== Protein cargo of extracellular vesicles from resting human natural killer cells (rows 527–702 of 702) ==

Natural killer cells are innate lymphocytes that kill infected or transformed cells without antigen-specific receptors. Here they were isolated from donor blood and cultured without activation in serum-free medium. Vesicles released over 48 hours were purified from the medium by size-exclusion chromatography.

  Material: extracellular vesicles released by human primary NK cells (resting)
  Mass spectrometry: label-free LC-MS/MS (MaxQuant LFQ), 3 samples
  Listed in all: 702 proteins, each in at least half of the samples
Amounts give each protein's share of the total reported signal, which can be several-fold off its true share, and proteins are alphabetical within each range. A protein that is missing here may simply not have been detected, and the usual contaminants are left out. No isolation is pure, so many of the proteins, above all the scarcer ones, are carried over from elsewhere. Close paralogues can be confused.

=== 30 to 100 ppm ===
gene	accession	protein_name	usual_location
AARS1	P49588	Alanine--tRNA ligase, cytoplasmic	cytoplasm and nucleus
ACTR1A	P61163	Alpha-centractin	cytoplasm and cytoskeleton
ALDH16A1	Q8IZ83	Aldehyde dehydrogenase family 16 member A1	
ARCN1	P48444	Coatomer subunit delta	cytoplasm and Golgi
ARF4	P18085	ADP-ribosylation factor 4	Golgi and membrane
ARHGAP25	P42331	Rho GTPase-activating protein 25	
ARHGAP45	Q92619	Rho GTPase-activating protein 45	cytoplasm and cell projection
ATIC	P31939	Bifunctional purine biosynthesis protein ATIC	cytoplasm and cytosol
ATP1B1	P05026	Sodium/potassium-transporting ATPase subunit beta-1	cell membrane and apical cell membrane
ATP6V1A	P38606	V-type proton ATPase catalytic subunit A	cytoplasm and cytosol
ATP6V1B2	P21281	V-type proton ATPase subunit B, brain isoform	apical cell membrane and melanosome
BIN2	Q9UBW5	Bridging integrator 2	cytoplasm and cell projection
BROX	Q5VW32	BRO1 domain-containing protein BROX	nucleus
CAD	P27708	Multifunctional protein CAD	cytoplasm and nucleus
CANX	P27824	Calnexin	endoplasmic reticulum and mitochondrion
CCL5	P13501	C-C motif chemokine 5	secreted
CNN2	Q99439	Calponin-2	
COPB1	P53618	Coatomer subunit beta	cytoplasm and Golgi
COPG1	Q9Y678	Coatomer subunit gamma-1	cytoplasm and Golgi
CRKL	P46109	Crk-like protein	
CRYZ	Q08257	Quinone oxidoreductase	cytoplasm
CS	O75390	Citrate synthase, mitochondrial	mitochondrion
CSE1L	P55060	Exportin-2	cytoplasm and nucleus
CSNK2A1/CSNK2A3	P68400	Casein kinase II subunit alpha	nucleus
CTSW	P56202	Cathepsin W	endoplasmic reticulum
DBNL	Q9UJU6	Drebrin-like protein	cytoplasm and cytoskeleton
DDX3X	A0A2R8YCW1	ATP-dependent RNA helicase DDX3X	
DDX5	P17844	Probable ATP-dependent RNA helicase DDX5	nucleus and nucleolus
DNAJC5	Q9H3Z4	DnaJ homolog subfamily C member 5	cytoplasm and cytosol
DOCK11	Q5JSL3	Dedicator of cytokinesis protein 11	
DOCK2	Q92608	Dedicator of cytokinesis protein 2	endomembrane system and cytoplasm
DOCK8	Q8NF50	Dedicator of cytokinesis protein 8	cytoplasm and cell membrane
DSTN	P60981	Destrin	
EFTUD2	Q15029	116 kDa U5 small nuclear ribonucleoprotein component	nucleus
EIF3I	Q13347	Eukaryotic translation initiation factor 3 subunit I	cytoplasm
EIF3K	Q9UBQ5	Eukaryotic translation initiation factor 3 subunit K	nucleus and cytoplasm
EIF3M	Q7L2H7	Eukaryotic translation initiation factor 3 subunit M	cytoplasm
ESYT2	A0FGR8	Extended synaptotagmin-2	cell membrane and endoplasmic reticulum
FDPS	P14324	Farnesyl pyrophosphate synthase	cytoplasm
FNBP1	Q96RU3	Formin-binding protein 1	cytoplasm and cytoskeleton
FTH1	P02794	Ferritin heavy chain	cytoplasm and lysosome
GARS1	P41250	Glycine--tRNA ligase	cytoplasm and cell projection
GART	P22102	Trifunctional purine biosynthetic protein adenosine-3	
GBP1	P32455	Guanylate-binding protein 1	cytoplasmic vesicle membrane and Golgi
GIMAP4	Q9NUV9	GTPase IMAP family member 4	cytoplasm and cytosol
GLOD4	Q9HC38	Glyoxalase domain-containing protein 4	mitochondrion
GSR	P00390	Glutathione reductase, mitochondrial	mitochondrion and cytoplasm
GSTO1	P78417	Glutathione S-transferase omega-1	cytoplasm and cytosol
GZMM	P51124	Granzyme M	secreted and cytoplasmic granule
HEG1	Q9ULI3	Protein HEG homolog 1	cell membrane and cell junction
HNRNPF	P52597	Heterogeneous nuclear ribonucleoprotein F	nucleus and nucleoplasm
HNRNPM	P52272	Heterogeneous nuclear ribonucleoprotein M	nucleus and nucleolus
HSPE1	P61604	10 kDa heat shock protein, mitochondrial	mitochondrion
HYOU1	Q9Y4L1	Hypoxia up-regulated protein 1	endoplasmic reticulum
IARS1	P41252	Isoleucine--tRNA ligase, cytoplasmic	cytoplasm and cytosol
IMPDH2	P12268	Inosine-5'-monophosphate dehydrogenase 2	cytoplasm and nucleus
INPP5D	Q92835	Phosphatidylinositol 3,4,5-trisphosphate 5-phosphatase 1	cytoplasm and cell membrane
JAK1	P23458	Tyrosine-protein kinase JAK1	endomembrane system
JAK3	P52333	Tyrosine-protein kinase JAK3	endomembrane system and cytoplasm
JUP	P14923	Junction plakoglobin	cell junction and adherens junction
KCNAB2	Q13303	Voltage-gated potassium channel subunit beta-2	cytoplasm and membrane
KIAA0040	Q15053	Uncharacterized protein KIAA0040	membrane
KLRK1	P26718	NKG2-D type II integral membrane protein	cell membrane
LAMP2	P13473	Lysosome-associated membrane glycoprotein 2	lysosome and endosome membrane
LAP3	P28838	Cytosol aminopeptidase	cytoplasm
LTA4H	P09960	Leukotriene A-4 hydrolase	cytoplasm
MARK2	Q7KZI7	Serine/threonine-protein kinase MARK2	cell membrane and cytoplasm
ME2	P23368	NAD-dependent malic enzyme, mitochondrial	mitochondrion
MITD1	Q8WV92	MIT domain-containing protein 1	late endosome membrane and midbody
MTHFD1	P11586	C-1-tetrahydrofolate synthase, cytoplasmic	cytoplasm
MTPN	P58546	Myotrophin	cytoplasm and nucleus
NCR3	O14931	Natural cytotoxicity triggering receptor 3	cell membrane
NOP56	O00567	Nucleolar protein 56	nucleus and nucleolus
NOTCH1	P46531	Neurogenic locus notch homolog protein 1	cell membrane and late endosome membrane
NPTN	Q9Y639	Neuroplastin	cell membrane and postsynaptic density
NUTF2	P61970	Nuclear transport factor 2	cytoplasm and cytosol
OTUB1	Q96FW1	Ubiquitin thioesterase OTUB1	cytoplasm
OXSR1	O95747	Serine/threonine-protein kinase OSR1	cytoplasm
PACSIN2	Q9UNF0	Protein kinase C and casein kinase substrate in neurons protein 2	cytoplasm and cytoskeleton
PAFAH1B1	P43034	Platelet-activating factor acetylhydrolase IB subunit beta	cytoplasm and cytoskeleton
PFKL	P17858	ATP-dependent 6-phosphofructokinase, liver type	cytoplasm
PI4KA	P42356	Phosphatidylinositol 4-kinase alpha	cytoplasm and cell membrane
PIP4K2A	P48426	Phosphatidylinositol 5-phosphate 4-kinase type-2 alpha	cell membrane and nucleus
PPP1R7	Q15435	Protein phosphatase 1 regulatory subunit 7	nucleus
PRKAR1A	P10644	cAMP-dependent protein kinase type I-alpha regulatory subunit	cell membrane
PRKDC	P78527	DNA-dependent protein kinase catalytic subunit	nucleus and nucleolus
PRPF19	Q9UMS4	Pre-mRNA-processing factor 19	nucleus and nucleoplasm
PRPF8	Q6P2Q9	Pre-mRNA-processing-splicing factor 8	nucleus
PSMA3	P25788	Proteasome subunit alpha type-3	cytoplasm and nucleus
PSMB10	P40306	Proteasome subunit beta type-10	cytoplasm and nucleus
PSMB3	P49720	Proteasome subunit beta type-3	cytoplasm and nucleus
PSMC2	P35998	26S proteasome regulatory subunit 7	cytoplasm
PSMC3	P17980	26S proteasome regulatory subunit 6A	cytoplasm and nucleus
PSMD11	O00231	26S proteasome non-ATPase regulatory subunit 11	nucleus and cytoplasm
PSMD12	O00232	26S proteasome non-ATPase regulatory subunit 12	
PSMD13	Q9UNM6	26S proteasome non-ATPase regulatory subunit 13	
PSMD2	Q13200	26S proteasome non-ATPase regulatory subunit 2	
PSTPIP1	O43586	Proline-serine-threonine phosphatase-interacting protein 1	cytoplasm and cell membrane
PTK2B	Q14289	Protein-tyrosine kinase 2-beta	cytoplasm and perinuclear region
RAB1B	Q9H0U4	Ras-related protein Rab-1B	cytoplasm and membrane
RAB21	Q9UL25	Ras-related protein Rab-21	endoplasmic reticulum and Golgi
RAB22A	Q9UL26	Ras-related protein Rab-22A	endosome membrane and cell membrane
RAB2A	P61019	Ras-related protein Rab-2A	endoplasmic reticulum and melanosome
RAB5B	P61020	Ras-related protein Rab-5B	cell membrane and early endosome membrane
RDX	P35241	Radixin	cell membrane and cytoplasm
RNF213	Q63HN8	E3 ubiquitin-protein ligase RNF213	cytoplasm and cytosol
ROCK1	Q13464	Rho-associated protein kinase 1	cytoplasm and cytoskeleton
RPL37A	P61513	Large ribosomal subunit protein eL43	cytoplasm
RPS21	P63220	Small ribosomal subunit protein eS21	cytoplasm and cytosol
RPS27	P42677	Small ribosomal subunit protein eS27	cytoplasm and nucleus
RPS4Y1	P22090	Small ribosomal subunit protein eS4, Y isoform 1	
RTN4	Q9NQC3	Reticulon-4	endoplasmic reticulum and cell membrane
SAR1A	Q9NR31	Small COPII coat GTPase SAR1A	endoplasmic reticulum and Golgi
SERPINB1	P30740	Leukocyte elastase inhibitor	secreted and cytoplasm
SERPINB9	P50453	Serpin B9	cytoplasm
SF3B1	O75533	Splicing factor 3B subunit 1	nucleus
SF3B3	Q15393	Splicing factor 3B subunit 3	nucleus
SH3BGRL	O75368	Adapter SH3BGRL	cytoplasm and cytosol
SHMT2	P34897	Serine hydroxymethyltransferase, mitochondrial	mitochondrion and cytoplasm
SLC25A3	Q00325	Solute carrier family 25 member 3	mitochondrion
SLC25A5/SLC25A4	P05141	ADP/ATP translocase 2	mitochondrion and membrane
SLC38A1	Q9H2H9	Sodium-coupled neutral amino acid symporter 1	cell membrane
SNRNP200	O75643	U5 small nuclear ribonucleoprotein 200 kDa helicase	nucleus
SPTAN1	Q13813	Spectrin alpha chain, non-erythrocytic 1	cytoplasm and cytoskeleton
SPTBN1	Q01082	Spectrin beta chain, non-erythrocytic 1	cytoplasm and cytoskeleton
SRGAP2/SRGAP2B	O75044	SLIT-ROBO Rho GTPase-activating protein 2	cell membrane and cell projection
ST13P4/ST13/ST13P5	Q8IZP2	Putative protein FAM10A4	cytoplasm
STK26	Q9P289	Serine/threonine-protein kinase 26	cytoplasm and Golgi
STX3	Q13277	Syntaxin-3	apical cell membrane and nucleus
SYNCRIP	O60506	Heterogeneous nuclear ribonucleoprotein Q	cytoplasm and microsome
SYNGR2	O43760	Synaptogyrin-2	cytoplasmic vesicle membrane and cytoplasmic vesicle
TAOK3	Q9H2K8	Serine/threonine-protein kinase TAO3	cytoplasm and cell membrane
TARS1	P26639	Threonine--tRNA ligase 1, cytoplasmic	cytoplasm
THBS4	P35443	Thrombospondin-4	endoplasmic reticulum and sarcoplasmic reticulum
TPT1	P13693	Translationally-controlled tumor protein	cytoplasm
TSG101	Q99816	Tumor susceptibility gene 101 protein	cytoplasm and early endosome membrane
TUBA1A/TUBA3D/TUBA3C/…	Q71U36	Tubulin alpha-1A chain	cytoplasm and cytoskeleton
TWF2	Q6IBS0	Twinfilin-2	cytoplasm and cytoskeleton
TYMP	P19971	Thymidine phosphorylase	
UBE2D2/UBE2D3	P62837	Ubiquitin-conjugating enzyme E2 D2	
UBE2L3	P68036	Ubiquitin-conjugating enzyme E2 L3	nucleus and cytoplasm
USP5	P45974	Ubiquitin carboxyl-terminal hydrolase 5	cytoplasm and stress granule
UTRN	P46939	Utrophin	postsynaptic cell membrane and cytoplasm
WASF2	Q9Y6W5	Actin-binding protein WASF2	cytoplasm and cytoskeleton
ZC3HAV1	Q7Z2W4	Zinc finger CCCH-type antiviral protein 1	cytoplasm and nucleus
ZDHHC5	Q9C0B5	Palmitoyltransferase ZDHHC5	cell membrane and synapse
ZYX	Q15942	Zyxin	cytoplasm and cytoskeleton

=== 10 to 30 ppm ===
gene_name	protein_id	protein	usual_location
ACP1	P24666	Low molecular weight phosphotyrosine protein phosphatase	cytoplasm
ADCY7	P51828	Adenylate cyclase type 7	membrane
AKR1C3/AKR1C1/AKR1C2	P42330	Aldo-keto reductase family 1 member C3	cytoplasm
ATP2B1	P20020	Plasma membrane calcium-transporting ATPase 1	cell membrane and basolateral cell membrane
CYFIP1	Q7L576	Cytoplasmic FMR1-interacting protein 1	cytoplasm and perinuclear region
DDX1	Q92499	ATP-dependent RNA helicase DDX1	nucleus and cytoplasm
ENPP4	Q9Y6X5	Bis(5'-adenosyl)-triphosphatase ENPP4	cell membrane
LRRFIP1	Q32MZ4	Leucine-rich repeat flightless-interacting protein 1	nucleus and cytoplasm
NPEPPS	P55786	Puromycin-sensitive aminopeptidase	cytoplasm and cytosol
OAS2	P29728	2'-5'-oligoadenylate synthase 2	cytoplasm and perinuclear region
PPP2R2A	P63151	Serine/threonine-protein phosphatase 2A 55 kDa regulatory subunit B alpha isoform	
PRCP	P42785	Lysosomal Pro-X carboxypeptidase	lysosome
PRKCQ/PRKCD	Q04759	Protein kinase C theta type	cytoplasm and cell membrane
PTPRE	P23469	Receptor-type tyrosine-protein phosphatase epsilon	cell membrane and cytoplasm
RASA2	Q15283	Ras GTPase-activating protein 2	cytoplasm and perinuclear region
RPN2	P04844	Dolichyl-diphosphooligosaccharide--protein glycosyltransferase subunit 2	endoplasmic reticulum
RPS6KA3	P51812	Ribosomal protein S6 kinase alpha-3	nucleus and cytoplasm
RSU1	Q15404	Ras suppressor protein 1	
SERPINB6	P35237	Serpin B6	cytoplasm
SLC44A1	Q8WWI5	Choline transporter-like protein 1	cell membrane and mitochondrion
SSR4	P51571	Translocon-associated protein subunit delta	endoplasmic reticulum
TGFBR2	P37173	TGF-beta receptor type-2	cell membrane and membrane raft
TMED10	P49755	Transmembrane emp24 domain-containing protein 10	endoplasmic reticulum and Golgi
TNIP1	Q15025	TNFAIP3-interacting protein 1	cytoplasm and nucleus
TOP1	P11387	DNA topoisomerase 1	nucleus and nucleolus
TRAF5	O00463	TNF receptor-associated factor 5	cytoplasm and cytosol
TYK2	P29597	Non-receptor tyrosine-protein kinase TYK2	
VPS28	Q9UK41	Vacuolar protein sorting-associated protein 28 homolog	cell membrane and late endosome membrane
VPS4B	O75351	Vacuolar protein sorting-associated protein 4B	late endosome membrane